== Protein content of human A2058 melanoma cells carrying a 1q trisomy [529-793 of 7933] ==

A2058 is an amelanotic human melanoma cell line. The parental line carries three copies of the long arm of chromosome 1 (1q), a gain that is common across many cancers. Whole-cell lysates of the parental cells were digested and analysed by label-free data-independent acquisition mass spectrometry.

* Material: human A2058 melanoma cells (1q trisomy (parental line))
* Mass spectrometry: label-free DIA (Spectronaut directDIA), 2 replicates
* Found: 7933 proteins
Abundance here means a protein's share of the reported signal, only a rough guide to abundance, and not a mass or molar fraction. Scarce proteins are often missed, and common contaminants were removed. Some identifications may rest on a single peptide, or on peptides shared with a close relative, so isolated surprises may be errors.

Rank,Gene,Description,Abundance (ppm)
529,SSR4,Translocon-associated protein subunit delta,380
530,TXNDC17,Thioredoxin domain-containing protein 17,380
531,COX6B1,Cytochrome c oxidase subunit 6B1,380
532,PGAM5,"Serine/threonine-protein phosphatase PGAM5, mitochondrial",380
533,SF3B3,Splicing factor 3B subunit 3,380
534,DHX15,ATP-dependent RNA helicase DHX15,380
535,BOLA2,BolA-like protein 2,380
536,DBNL,Drebrin-like protein,370
537,RPN1,Dolichyl-diphosphooligosaccharide--protein glycosyltransferase subunit 1,370
538,SH3BP4,SH3 domain-binding protein 4,370
539,PSMA2,Proteasome subunit alpha type-2,370
540,GMPS,GMP synthase [glutamine-hydrolyzing],370
541,ACO2,"Aconitate hydratase, mitochondrial",370
542,NFKB2,Nuclear factor NF-kappa-B p100 subunit,370
543,GBA1,Lysosomal acid glucosylceramidase,370
544,HEXB,Beta-hexosaminidase subunit beta,370
545,TUBB6,Tubulin beta-6 chain,370
546,ACSL3,Fatty acid CoA ligase Acsl3,370
547,PAFAH1B3,Platelet-activating factor acetylhydrolase IB subunit alpha1,370
548,SEPTIN2,Septin-2,370
549,ARPC5,Actin-related protein 2/3 complex subunit 5,370
550,MCAM,Cell surface glycoprotein MUC18,370
551,GARS1,Glycine--tRNA ligase,370
552,RARS1,"Arginine--tRNA ligase, cytoplasmic",360
553,HK1,Hexokinase-1,360
554,RAB43,Ras-related protein Rab-43,360
555,TRAP1,"Heat shock protein 75 kDa, mitochondrial",360
556,RALY,RNA-binding protein Raly,360
557,LGALS3BP,Galectin-3-binding protein,360
558,OLA1,Obg-like ATPase 1,360
559,PREP,Prolyl endopeptidase,350
560,UQCRC1,"Cytochrome b-c1 complex subunit 1, mitochondrial",350
561,BANF1,Barrier-to-autointegration factor,350
562,CYFIP1,Cytoplasmic FMR1-interacting protein 1,350
563,ADRM1,Proteasomal ubiquitin receptor ADRM1,350
564,HNRNPA0,Heterogeneous nuclear ribonucleoprotein A0,350
565,ARHGDIA,Rho GDP-dissociation inhibitor 1,350
566,ARHGAP1,Rho GTPase-activating protein 1,350
567,PSMB5,Proteasome subunit beta type-5,350
568,RNPEP,Aminopeptidase B,350
569,PABPC4,Polyadenylate-binding protein 4,350
570,EIF4A3,Eukaryotic initiation factor 4A-III,350
571,NPEPPS,Puromycin-sensitive aminopeptidase,350
572,SPTLC3,Serine palmitoyltransferase 3,350
573,H1-4,Histone H1.4,340
574,UBE2M,NEDD8-conjugating enzyme Ubc12,340
575,PSMC1,26S proteasome regulatory subunit 4,340
576,ARCN1,Coatomer subunit delta,340
577,UBE2V2,Ubiquitin-conjugating enzyme E2 variant 2,340
578,PPIF,"Peptidyl-prolyl cis-trans isomerase F, mitochondrial",340
579,GNS,N-acetylglucosamine-6-sulfatase,340
580,DPYSL2,Dihydropyrimidinase-related protein 2,340
581,LIMA1,LIM domain and actin-binding protein 1,340
582,GASK1B,Golgi-associated kinase 1B,340
583,PSMD14,26S proteasome non-ATPase regulatory subunit 14,340
584,ATP5MF,"ATP synthase F(0) complex subunit f, mitochondrial",340
585,CDC42,Cell division control protein 42 homolog,340
586,TEC,Tyrosine-protein kinase Tec,340
587,RPL38,Large ribosomal subunit protein eL38,340
588,FKBP3,Peptidyl-prolyl cis-trans isomerase FKBP3,340
589,ATP6V1A,V-type proton ATPase catalytic subunit A,340
590,SNRNP70,U1 small nuclear ribonucleoprotein 70 kDa,340
591,RNH1,Ribonuclease inhibitor,340
592,ERP44,Endoplasmic reticulum resident protein 44,340
593,ACTBL2,Beta-actin-like protein 2,330
594,THRAP3,Thyroid hormone receptor-associated protein 3,330
595,UBE2O,(E3-independent) E2 ubiquitin-conjugating enzyme,330
596,DSTN,Destrin,330
597,HSP90AB4P,Putative heat shock protein HSP 90-beta 4,330
598,NUP93,Nuclear pore complex protein Nup93,330
599,GNG12,Guanine nucleotide-binding protein G(I)/G(S)/G(O) subunit gamma-12,330
600,UFM1,Ubiquitin-fold modifier 1,330
601,MYBBP1A,Myb-binding protein 1A,330
602,RAC1,Ras-related C3 botulinum toxin substrate 1,330
603,CAPZA1,F-actin-capping protein subunit alpha-1,330
604,TSPAN3,Tetraspanin-3,330
605,DYNC1I2,Cytoplasmic dynein 1 intermediate chain 2,330
606,NASP,Nuclear autoantigenic sperm protein,330
607,ATP5PB,"ATP synthase peripheral stalk subunit b, mitochondrial",330
608,ARPC1B,Actin-related protein 2/3 complex subunit 1B,330
609,PGLS,6-phosphogluconolactonase,330
610,SARNP,SAP domain-containing ribonucleoprotein,320
611,SOD1,Superoxide dismutase [Cu-Zn],320
612,PSME3,Proteasome activator complex subunit 3,320
613,PRPF8,Pre-mRNA-processing-splicing factor 8,320
614,CPNE3,Copine-3,320
615,CLUH,Clustered mitochondria protein homolog,320
616,LSM3,U6 snRNA-associated Sm-like protein LSm3,320
617,PLOD3,Multifunctional procollagen lysine hydroxylase and glycosyltransferase LH3,320
618,RRP1,Ribosomal RNA processing protein 1 homolog A,320
619,RAB2A,Ras-related protein Rab-2A,320
620,CORO1B,Coronin-1B,320
621,HNRNPUL2,Heterogeneous nuclear ribonucleoprotein U-like protein 2,320
622,CAPRIN1,Caprin-1,320
623,DNAJC7,DnaJ homolog subfamily C member 7,320
624,SLC25A13,"Electrogenic aspartate/glutamate antiporter SLC25A13, mitochondrial",320
625,ARPC2,Actin-related protein 2/3 complex subunit 2,320
626,RHOA,Transforming protein RhoA,320
627,NEDD8,Ubiquitin-like protein NEDD8,320
628,RAD23B,UV excision repair protein RAD23 homolog B,320
629,ATP5F1C,"ATP synthase F(1) complex subunit gamma, mitochondrial",320
630,HADHA,"Trifunctional enzyme subunit alpha, mitochondrial",310
631,RECQL,ATP-dependent DNA helicase Q1,310
632,VPS35,Vacuolar protein sorting-associated protein 35,310
633,PSMD8,26S proteasome non-ATPase regulatory subunit 8,310
634,PDCD10,Programmed cell death protein 10,310
635,LMCD1,LIM and cysteine-rich domains protein 1,310
636,GOT1,"Aspartate aminotransferase, cytoplasmic",310
637,RPS15,Small ribosomal subunit protein uS19,310
638,SELENBP1,Methanethiol oxidase,310
639,TXNRD1,"Thioredoxin reductase 1, cytoplasmic",310
640,COPB1,Coatomer subunit beta,310
641,PFKL,"ATP-dependent 6-phosphofructokinase, liver type",310
642,MSH6,DNA mismatch repair protein Msh6,310
643,EIF1B,Eukaryotic translation initiation factor 1b,310
644,SEPTIN7,Septin-7,310
645,SCAMP3,Secretory carrier-associated membrane protein 3,310
646,EIF3D,Eukaryotic translation initiation factor 3 subunit D,310
647,DAD1,Dolichyl-diphosphooligosaccharide--protein glycosyltransferase subunit DAD1,310
648,SFXN1,Sideroflexin-1,310
649,YBX3,Y-box-binding protein 3,310
650,TMX1,Thioredoxin-related transmembrane protein 1,310
651,RUVBL1,RuvB-like 1,310
652,EIF3K,Eukaryotic translation initiation factor 3 subunit K,300
653,IGF2BP2,Insulin-like growth factor 2 mRNA-binding protein 2,300
654,SAFB2,Scaffold attachment factor B2,300
655,QARS1,Glutamine--tRNA ligase,300
656,KARS1,Lysine--tRNA ligase,300
657,CNN3,Calponin-3,300
658,DNAJA1,DnaJ homolog subfamily A member 1,300
659,EPB41L1,Band 4.1-like protein 1,300
660,PGM1,Phosphoglucomutase-1,300
661,JPT2,Jupiter microtubule associated homolog 2,300
662,FAHD2A,"Oxaloacetate tautomerase FAHD2A, mitochondrial",300
663,CIAPIN1,Anamorsin,300
664,GSN,Gelsolin,300
665,SNRNP200,U5 small nuclear ribonucleoprotein 200 kDa helicase,300
666,CYC1,"Cytochrome c1, heme protein, mitochondrial",300
667,HDLBP,Vigilin,300
668,PDCD6,Programmed cell death protein 6,300
669,SPTAN1,"Spectrin alpha chain, non-erythrocytic 1",300
670,XPO1,Exportin-1,300
671,ATP5ME,"ATP synthase F(0) complex subunit e, mitochondrial",300
672,ARHGEF25,Rho guanine nucleotide exchange factor 25,300
673,RPL39/RPL39P5,Large ribosomal subunit protein eL39,300
674,USP14,Ubiquitin carboxyl-terminal hydrolase 14,300
675,CPNE8,Copine-8,300
676,PLEC,Plectin,300
677,PSMB4,Proteasome subunit beta type-4,300
678,VCL,Vinculin,300
679,BSG,Basigin,300
680,SAR1A,Small COPII coat GTPase SAR1A,300
681,NUDT21,Cleavage and polyadenylation specificity factor subunit 5,300
682,SNX3,Sorting nexin-3,300
683,FKBP1A,Peptidyl-prolyl cis-trans isomerase FKBP1A,290
684,BCLAF1,Bcl-2-associated transcription factor 1,290
685,PCMT1,Protein-L-isoaspartate(D-aspartate) O-methyltransferase,290
686,TCEA1,Transcription elongation factor A protein 1,290
687,RPS27L,Ribosomal protein eS27-like,290
688,NAA15,"N-alpha-acetyltransferase 15, NatA auxiliary subunit",290
689,PAFAH1B1,Platelet-activating factor acetylhydrolase IB subunit beta,290
690,IMPA1,Inositol monophosphatase 1,290
691,IARS2,"Isoleucine--tRNA ligase, mitochondrial",290
692,SRP68,Signal recognition particle subunit SRP68,290
693,TRA2B,Transformer-2 protein homolog beta,290
694,GFM1,"Elongation factor G, mitochondrial",290
695,MCM4,DNA replication licensing factor MCM4,290
696,YARS1,"Tyrosine--tRNA ligase, cytoplasmic",290
697,EDC4,Enhancer of mRNA-decapping protein 4,290
698,PSMC6,26S proteasome regulatory subunit 10B,290
699,FH,"Fumarate hydratase, mitochondrial",290
700,DNAJA2,DnaJ homolog subfamily A member 2,290
701,AKAP12,A-kinase anchor protein 12,290
702,PDHB,"Pyruvate dehydrogenase E1 component subunit beta, mitochondrial",290
703,ATAD3A,ATPase family AAA domain-containing protein 3A,290
704,BLTP3A,Bridge-like lipid transfer protein family member 3A,290
705,GCN1,Stalled ribosome sensor GCN1,290
706,ANXA11,Annexin A11,290
707,IPO9,Importin-9,290
708,HSP90AA4P,Putative heat shock protein HSP 90-alpha A4,280
709,DARS2,"Aspartate--tRNA ligase, mitochondrial",280
710,MCM5,DNA replication licensing factor MCM5,280
711,TXNDC12,Thioredoxin domain-containing protein 12,280
712,MCM2,DNA replication licensing factor MCM2,280
713,BUB3,Mitotic checkpoint protein BUB3,280
714,PSMF1,Proteasome inhibitor PI31 subunit,280
715,NAPA,Alpha-soluble NSF attachment protein,280
716,HDAC1,Histone deacetylase 1,280
717,COPG2,Coatomer subunit gamma-2,280
718,STRAP,Serine-threonine kinase receptor-associated protein,280
719,MTAP,S-methyl-5'-thioadenosine phosphorylase,280
720,SAFB,Scaffold attachment factor B1,280
721,CBX3,Chromobox protein homolog 3,280
722,PEPD,Xaa-Pro dipeptidase,280
723,TMEM109,Voltage-gated monoatomic cation channel TMEM109,280
724,LARS1,"Leucine--tRNA ligase, cytoplasmic",280
725,CAPZB,F-actin-capping protein subunit beta,280
726,ME2,"NAD-dependent malic enzyme, mitochondrial",280
727,NOP58,Nucleolar protein 58,270
728,SSR1,Translocon-associated protein subunit alpha,270
729,CDC37,Hsp90 co-chaperone Cdc37,270
730,SDHB,"Succinate dehydrogenase [ubiquinone] iron-sulfur subunit, mitochondrial",270
731,DNAJB1,DnaJ homolog subfamily B member 1,270
732,SLIRP,"SRA stem-loop-interacting RNA-binding protein, mitochondrial",270
733,SRP14,Signal recognition particle 14 kDa protein,270
734,RPL37A,Large ribosomal subunit protein eL43,270
735,CYRIB,CYFIP-related Rac1 interactor B,270
736,DLD,"Dihydrolipoyl dehydrogenase, mitochondrial",270
737,FAH,Fumarylacetoacetase,270
738,PSMD13,26S proteasome non-ATPase regulatory subunit 13,270
739,ATP5PD,"ATP synthase peripheral stalk subunit d, mitochondrial",270
740,RUVBL2,RuvB-like 2,270
741,DIABLO,Diablo IAP-binding mitochondrial protein,270
742,KHDRBS1,"KH domain-containing, RNA-binding, signal transduction-associated protein 1",270
743,EEF1E1,Eukaryotic translation elongation factor 1 epsilon-1,270
744,PDAP1,28 kDa heat- and acid-stable phosphoprotein,270
745,ATP6V0D1,V-type proton ATPase subunit d 1,270
746,MCM7,DNA replication licensing factor MCM7,270
747,ACTR2,Actin-related protein 2,270
748,RPN2,Dolichyl-diphosphooligosaccharide--protein glycosyltransferase subunit 2,270
749,YWHAH,14-3-3 protein eta,270
750,EIF4G2,Eukaryotic translation initiation factor 4 gamma 2,270
751,TPR,Nucleoprotein TPR,270
752,SRP9,Signal recognition particle 9 kDa protein,270
753,MAP2K1,Dual specificity mitogen-activated protein kinase kinase 1,270
754,DPM1,Dolichol-phosphate mannosyltransferase subunit 1,270
755,ACAT2,"Acetyl-CoA acetyltransferase, cytosolic",260
756,GRSF1,G-rich sequence factor 1,260
757,CHD4,Chromodomain-helicase-DNA-binding protein 4,260
758,GLOD4,Glyoxalase domain-containing protein 4,260
759,TPD52,Tumor protein D52,260
760,TXNL1,Thioredoxin-like protein 1,260
761,SHMT1,"Serine hydroxymethyltransferase, cytosolic",260
762,UGP2,UTP--glucose-1-phosphate uridylyltransferase,260
763,AIMP1,Aminoacyl tRNA synthase complex-interacting multifunctional protein 1,260
764,PRPS2,Ribose-phosphate pyrophosphokinase 2,260
765,PRKAR1A,cAMP-dependent protein kinase type I-alpha regulatory subunit,260
766,MYO1C,Unconventional myosin-Ic,260
767,PSMB7,Proteasome subunit beta type-7,260
768,ATP2A2,Sarcoplasmic/endoplasmic reticulum calcium ATPase 2,260
769,TSN,Translin,260
770,TMEM179B,Transmembrane protein 179B,260
771,ABCF1,ATP-binding cassette sub-family F member 1,260
772,TMSB4X,Thymosin beta-4,260
773,UBE2I,SUMO-conjugating enzyme UBC9,260
774,GLRX3,Glutaredoxin-3,260
775,FXR2,RNA-binding protein FXR2,260
776,IDH3A,"Isocitrate dehydrogenase [NAD] subunit alpha, mitochondrial",260
777,EMB,Embigin,260
778,RBM39,RNA-binding protein 39,250
779,PSMD3,26S proteasome non-ATPase regulatory subunit 3,250
780,TAGLN2,Transgelin-2,250
781,FBL,rRNA 2'-O-methyltransferase fibrillarin,250
782,CDV3,Protein CDV3 homolog,250
783,PFKP,"ATP-dependent 6-phosphofructokinase, platelet type",250
784,ENOPH1,Enolase-phosphatase E1,250
785,MTCH2,Mitochondrial carrier homolog 2,250
786,PSMD7,26S proteasome non-ATPase regulatory subunit 7,250
787,SKIC2,Superkiller complex protein 2,250
788,PSMD6,26S proteasome non-ATPase regulatory subunit 6,250
789,S100A10,Protein S100-A10,250
790,EIF5,Eukaryotic translation initiation factor 5,250
791,NSFL1C,NSFL1 cofactor p47,250
792,FKBP9,Peptidyl-prolyl cis-trans isomerase FKBP9,250
793,LRRK1,Leucine-rich repeat serine/threonine-protein kinase 1,250